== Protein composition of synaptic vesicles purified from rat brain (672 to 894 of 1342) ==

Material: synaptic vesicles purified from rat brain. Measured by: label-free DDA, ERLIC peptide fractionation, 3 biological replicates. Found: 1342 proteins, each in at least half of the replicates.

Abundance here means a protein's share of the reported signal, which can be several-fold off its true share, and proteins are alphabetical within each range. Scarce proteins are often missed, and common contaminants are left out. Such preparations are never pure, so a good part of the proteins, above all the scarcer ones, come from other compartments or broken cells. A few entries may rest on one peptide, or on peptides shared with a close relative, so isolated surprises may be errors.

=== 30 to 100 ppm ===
Abhd12 (Lysophosphatidylserine lipase ABHD12) [Q6AYT7]; Abhd16a (Phosphatidylserine lipase ABHD16A) [Q6MG55]; Abhd17b (Alpha/beta hydrolase domain-containing protein 17B) [Q6AY17]; Adam23 (Protein Adam23) [D3ZT36]; Adcyap1r1 (Pituitary adenylate cyclase-activating polypeptide type I receptor) [P32215]; Adrm1 (Proteasomal ubiquitin receptor ADRM1) [Q9JMB5]; Agap2 (Arf-GAP with GTPase, ANK repeat and PH domain-containing protein 2) [Q8CGU4]; Akap7 (A-kinase anchor protein 7 isoforms delta and gamma) [A0A0A0MXX1]; Ankrd63 (Protein Ankrd63) [D3ZKY6]; Anxa4 (Annexin) [Q5U362]; Ap3s1 (Adaptor-related protein complex 3, sigma 1 subunit (Predicted), isoform CRA_a) [G3V9Y9]; Ap3s2 (Protein Ap3s2) [F1LVM4]; Aplp2 (Amyloid-like protein 2) [M0RDX2]; Arhgap44 (Rho GTPase-activating protein 44) [F1LQX4]; Atg16l1 (Protein Atg16l1) [D3ZFK6]; Atl2 (Protein Atl2) [F1LQ09]; Atp1b3 (Sodium/potassium-transporting ATPase subunit beta-3) [Q63377]; Atp9b (Probable phospholipid-transporting ATPase IIB) [D4ABB8]; Becn1 (Beclin-1) [Q91XJ1]; Bri3bp (Bri3 binding protein) [Q5U3Z5]; Cacna2d2 (Voltage-dependent calcium channel subunit alpha-2/delta-2) [A0A0G2K0J2]; Cacna2d3 (Voltage-dependent calcium channel subunit alpha-2/delta-3) [F1LSR8]; Camsap3 (Protein Camsap3) [D3ZXQ2]; Cbln1 (Cerebellin-1) [P63182]; Cc2d1a (Coiled-coil and C2 domain-containing protein 1A) [Q66HA5].
Cdc42bpb (Serine/threonine-protein kinase MRCK beta) [Q7TT49]; Cdk5 (Cyclin-dependent kinase 5) [Q03114]; Chl1 (Protein Chl1) [M0RC17]; Clasp2 (CLIP-associating protein 2) [Q99JD4]; Cldn11 (Claudin-11) [Q99P82]; Cnr1 (Cannabinoid receptor 1) [P20272]; Cplx1 (Complexin-1) [P63041]; Cplx2 (Complexin-2) [P84087]; Cr1l (Complement component receptor 1-like protein) [Q63135]; Csnk1g1 (Casein kinase I isoform gamma-1) [A0A0G2K7C4]; Csnk2b (Casein kinase II subunit beta) [P67874]; Ctnnal1 (Catenin (Cadherin associated protein), alpha-like 1 (Predicted)) [D4A739]; Ctnnb1 (Catenin (Cadherin associated protein), beta 1, isoform CRA_a) [A0A0G2JT93]; Cxadr (Coxsackievirus and adenovirus receptor homolog) [Q9R066]; Daglb (Sn1-specific diacylglycerol lipase beta) [A0A0U1RRW6]; Dmxl1 (Protein Dmxl1) [D4AA13]; Dnaja1 (DnaJ homolog subfamily A member 1) [P63036]; Dnpep (Aspartyl aminopeptidase) [Q4V8H5]; Dynll1 (Dynein light chain 1, cytoplasmic) [P63170]; Dynll2 (Dynein light chain 2, cytoplasmic) [Q78P75]; Ehd3 (EH domain-containing protein 3) [Q8R491]; Epb41l1 (Band 4.1-like protein 1) [A0A0G2K0F3]; Ergic1 (Protein Ergic1) [F1LU48]; Erp29 (Endoplasmic reticulum resident protein 29) [P52555]; Ezr (Ezrin) [A0A0G2K890].
Fdps (Farnesyl pyrophosphate synthase) [Q7TPK0]; Flot1 (Flotillin-1) [Q9Z1E1]; Fxyd7 (FXYD domain-containing ion transport regulator 7) [P59649]; Ganab (Alpha glucosidase 2 alpha neutral subunit (Predicted)) [D3ZAN3]; Git1 (ARF GTPase-activating protein GIT1) [Q9Z272]; Gnb5 (Guanine nucleotide-binding protein subunit beta-5) [M0RAX4]; Gng7 (Guanine nucleotide-binding protein G(I)/G(S)/G(O) subunit gamma-7) [P43425]; Got1 (Aspartate aminotransferase, cytoplasmic) [P13221]; Gpc1 (Glypican-1) [Q6P7Q2]; Gpd1 (Glycerol-3-phosphate dehydrogenase [NAD(+)], cytoplasmic) [O35077]; Gpr158 (Metabotropic glycine receptor) [D4A6L0]; Gsn (Gelsolin) [Q68FP1]; Hapln4 (Hyaluronan and proteoglycan link protein 4 (Predicted)) [D3Z9H2]; Hexb (Beta-hexosaminidase subunit beta) [Q6AXR4]; Hmg20b (High mobility group 20 B (Predicted), isoform CRA_a) [D4A586]; Hsp90b1 (Endoplasmin) [A0A0A0MY09]; Ina (Alpha-internexin) [P23565]; Iqsec2 (Protein Iqsec2) [A0A0G2JZX5]; Iqsec3 (IQ motif and SEC7 domain-containing protein 3) [F1LPA3]; Katnb1 (Katanin p80 WD40 repeat-containing subunit B1) [A0A0G2JX20]; Lancl2 (LanC lantibiotic synthetase component C-like 2 (Bacterial)) [Q68FQ9]; Lgi1 (Leucine-rich glioma-inactivated protein 1) [Q8K4Y5]; Lingo1 (Leucine rich repeat neuronal 6A, isoform CRA_a) [G3V881]; Lnp (Limb and neural patterns) [A0JN29]; LOC680432 (Protein LOC680432) [D3ZZM8].
Lrp1 (Prolow-density lipoprotein receptor-related protein 1) [G3V928]; Mog (Myelin-oligodendrocyte glycoprotein) [Q63345]; Mtor (Serine/threonine-protein kinase mTOR) [A0A0G2JX74]; Mul1 (Protein Mul1) [D4A1H7]; Myo5c (Protein Myo5c) [F1M111]; Ndel1 (Nuclear distribution protein nudE-like 1) [Q78PB6]; Nectin1 (Poliovirus receptor-related 1) [F1LNP8]; Nrn1 (Neuritin) [M0RBE5]; Nrxn2 (Neurexin-2) [D3ZAD6]; Ocrl (Inositol polyphosphate 5-phosphatase OCRL-1) [R9PXS2]; Olfm1 (Noelin) [Q62609]; P4hb (Protein disulfide-isomerase) [P04785]; Palm2 (Protein Palm2) [A0A096MIZ1]; Park7 (Parkinson disease protein 7 homolog) [O88767]; Pclo (Protein piccolo) [Q9JKS6]; Pla2g6 (85/88 kDa calcium-independent phospholipase A2) [P97570]; Plscr3 (Phospholipid scramblase 3) [Q6QBQ4]; Plxna1 (Protein Plxna1) [D3Z981]; Pnma2 (Protein Pnma2) [D4A068]; Por (NADPH--cytochrome P450 reductase) [P00388]; Ppp1ca (Serine/threonine-protein phosphatase PP1-alpha catalytic subunit) [P62138]; Ppp1cb (Serine/threonine-protein phosphatase PP1-beta catalytic subunit) [P62142]; Ppp1cc (Serine/threonine-protein phosphatase PP1-gamma catalytic subunit) [P63088]; Praf2 (Protein Praf2) [A0A0G2JTX2]; Prkaca (Protein kinase, cAMP-dependent, catalytic, alpha) [A1L1M0].
Prkar2b (cAMP-dependent protein kinase type II-beta regulatory subunit) [P12369]; Prpf19 (Pre-mRNA-processing factor 19) [Q9JMJ4]; Psd3 (Protein Psd3) [D3ZFY7]; Psmc4 (26S proteasome regulatory subunit 6B) [Q63570]; Psmc6 (Protein Psmc6) [G3V6W6]; Psmd1 (26S proteasome non-ATPase regulatory subunit 1) [A0A0G2JTW5]; Psmd13 (26S proteasome non-ATPase regulatory subunit 13) [B0BN93]; Psmd3 (Proteasome (Prosome, macropain) 26S subunit, non-ATPase, 3) [Q5U2S7]; Psmd6 (Proteasome (Prosome, macropain) 26S subunit, non-ATPase, 6) [Q6PCT9]; Psmd8 (Protein Psmd8) [F1LMQ3]; Ptpn23 (Tyrosine-protein phosphatase non-receptor type 23) [F1M951]; Rell2 (RELT-like protein 2) [Q5FVJ4]; RGD1304704 (Protein RGD1304704) [F7EMB2]; RGD1561333 (Protein RGD1561333) [D4A6W6]; RGD1565323 (Protein RGD1565323) [D3ZN86]; Rpl10 (Large ribosomal subunit protein uL16) [Q6PDV7]; Rpl12 (Large ribosomal subunit protein uL11) [P23358]; Rpl14 (60S ribosomal protein L14) [F1LSW7]; Rpl17 (Large ribosomal subunit protein uL22) [P24049]; Rpl18a (Large ribosomal subunit protein eL20) [P62718]; Rpl23 (Large ribosomal subunit protein uL14) [P62832]; Rpl34 (60S ribosomal protein L34) [B2RZD4]; Rpl35al5 (Large ribosomal subunit protein eL33) [D3ZZN4]; Rplp0 (Large ribosomal subunit protein uL10) [P19945]; Rps13 (Small ribosomal subunit protein uS15) [P62278].
Rps3 (Small ribosomal subunit protein uS3) [P62909]; Rps5 (40S ribosomal protein S5) [B0BN81]; Rps6 (40S ribosomal protein S6) [M0RD75]; Rps6ka1 (Ribosomal protein S6 kinase) [F1LXV0]; Rps7 (Small ribosomal subunit protein eS7) [P62083]; Ryr2 (Ryanodine receptor 2) [B0LPN4]; Scyl2 (Protein Scyl2) [D4A1Y0]; Slc12a6 (Protein Slc12a6) [G3V6N7]; Slc22a17 (Solute carrier family 22 member 17) [Q9P290]; Slc7a4 (Protein Slc7a4) [B5DFJ0]; Smarcad1 (SWI/SNF-related matrix-associated actin-dependent regulator of chromatin subfamily A containing DEAD/H box 1) [D3Z9Z9]; Sod1 (Superoxide dismutase [Cu-Zn]) [P07632]; Spock2 (Protein Spock2) [A0A0G2K946]; Stxbp5l (Protein Stxbp5l) [D3ZU84]; Syt7 (Synaptotagmin-7) [Q62747]; Tldc1 (Protein Tldc1) [D4A255]; Tln2 (Protein Tln2) [D3ZA84]; Tmem63c (Osmosensitive cation channel TMEM63C) [D3ZNF5]; Tmx3 (Protein Tmx3) [M0R402]; Utrn (Utrophin) [G3V7L1]; Vgf (Neurosecretory protein VGF) [P20156]; Vipas39 (RCG20801, isoform CRA_c) [A0A0G2K5Y1]; Wasf3 (Protein Wasf3) [M0R7F3]; Yes1 (Tyrosine-protein kinase) [Q6AXQ3]; Ykt6 (Synaptobrevin homolog YKT6) [Q5EGY4].
Zfhx3 (Protein Zfhx3) [F1M547].

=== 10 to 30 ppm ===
Acsl1 (Long-chain-fatty-acid--CoA ligase 1) [P18163]; Adam22 (Protein Adam22) [M0R5P8]; Adsl (Adenylosuccinate lyase) [D3ZW08]; Agpat1 (1-acyl-sn-glycerol-3-phosphate acyltransferase) [Q6MG85]; Ank2 (Protein Ank2) [A0A0G2KBB9]; Anxa5 (Annexin A5) [P14668]; Anxa7 (Annexin) [Q6IRJ7]; Ass1 (Argininosuccinate synthase) [P09034]; Atat1 (Alpha-tubulin N-acetyltransferase 1) [Q6MG11]; Cd99l2 (CD99 antigen-like protein 2) [Q8R1R5]; Cdc42bpa (CDC42 binding protein kinase alpha, isoform CRA_a) [G3V6C9]; Cfap58 (Protein Cfap58) [A0A096MJJ4]; Creld1 (Protein disulfide isomerase Creld1) [Q4V7F2]; Csnk1g3 (Casein kinase I isoform gamma-3) [A0A0A0MXY3]; Ctnna2 (Catenin alpha-2) [A0A0G2JY03]; Ctnnd2 (Catenin delta-2) [F1M787]; Cyp46a1 (Cyp46a1 protein) [F7EN52]; Ddah1 (N(G),N(G)-dimethylarginine dimethylaminohydrolase 1) [O08557]; Ddhd1 (DDHD domain containing 1) [Q3ZAU5]; Ddx6 (Protein Ddx6) [D3ZD73]; Dync2h1 (Cytoplasmic dynein 2 heavy chain 1) [Q9JJ79]; Eif5a (Eukaryotic translation initiation factor 5A-1) [Q3T1J1]; Enpp6 (Glycerophosphocholine cholinephosphodiesterase ENPP6) [B0BND0]; Folh1 (Folate hydrolase) [G3V7S0]; Gfm2 (Ribosome-releasing factor 2, mitochondrial) [F1LMZ4]; Gstm1 (Glutathione S-transferase Mu 1) [P04905].
Gstm7 (Glutathione S-transferase Mu 7) [P08009]; Gstt2 (Glutathione S-transferase theta-2) [P30713]; Gstt3 (Protein Gstt3) [D3Z8I7]; Hcn2 (Potassium/sodium hyperpolarization-activated cyclic nucleotide-gated channel 2) [Q9JKA9]; Hmox2 (Heme oxygenase 2) [P23711]; Hspa12a (Heat shock 70kDa protein 12A (Predicted), isoform CRA_a) [D3ZC55]; Igsf21 (Immunoglobulin superfamily member 21) [M0RAS4]; Itsn1 (Intersectin-1) [Q9WVE9]; Kit (Protein Kit) [A0A0G2JTL4]; LOC100360057 (Protein LOC100360057) [Q6PDV8]; LOC100360654 (Ribosomal protein L37) [D4A7Z2]; Lyn (Tyrosine-protein kinase Lyn) [Q07014]; Map1a (Microtubule-associated protein 1A) [P34926]; Mapk1 (Mitogen-activated protein kinase 1) [P63086]; Mapk9 (Mitogen-activated protein kinase) [Q6P727]; Mlf2 (Myeloid leukemia factor 2 (Predicted), isoform CRA_a) [D3ZPN3]; Myh2 (Protein Myh1) [G3V6E1]; Nf1 (Neurofibromin) [F1LM28]; Pgd (6-phosphogluconate dehydrogenase, decarboxylating) [P85968]; Pitpna (Phosphatidylinositol transfer protein alpha isoform) [P16446]; Plekha1 (Pleckstrin homology domain containing, family A (Phosphoinositide binding specific) member 1) [A1A5P7]; Plppr4 (Phospholipid phosphatase-related protein type 4) [G3V864]; Plxna2 (Protein Plxna2) [D3ZWP6]; Prkacb (cAMP-dependent protein kinase catalytic subunit beta) [P68182]; Prxl2a (Peroxiredoxin-like 2A) [Q6AXX6]; Ptn (Pleiotrophin) [P63090].
Ptp4a1 (Protein tyrosine phosphatase type IVA 1) [Q78EG7]; Ptpra (Receptor-type tyrosine-protein phosphatase) [Q66HJ7]; Ptprd (Protein Ptprd) [M0RB22]; Pycr3 (Pyrroline-5-carboxylate reductase 3) [Q5PQJ6]; Rack1 (Small ribosomal subunit protein RACK1) [P63245]; Rasgrf1 (Ras-specific guanine nucleotide-releasing factor 1) [A0A0G2JZ23]; Rpl24 (60S ribosomal protein L24) [A0A0H2UH99]; Rps12 (Small ribosomal subunit protein eS12) [P63324]; Rps18 (40S ribosomal protein S18) [A0A0H2UHT6]; Rps20 (40S ribosomal protein S20) [A0A0H2UHG7]; Rpsa (Small ribosomal subunit protein uS2) [P38983]; Skp1 (S-phase kinase-associated protein 1) [Q6PEC4]; Slc10a4 (Sodium/bile acid cotransporter 4) [F1LQG5]; Slc2a1 (Solute carrier family 2, facilitated glucose transporter member 1) [A0A0G2K2S2]; Slc44a1 (CDW92 antigen, isoform CRA_a) [A0A0G2K7R8]; Slc6a11 (Sodium- and chloride-dependent GABA transporter 3) [P31647]; Tcp1 (T-complex protein 1 subunit alpha) [P28480]; Them6 (Protein THEM6) [Q5XIE1]; Tmem222 (Protein Tmem222) [B0BNM0]; Trappc2 (RCG49712, isoform CRA_c) [Q5BJL8].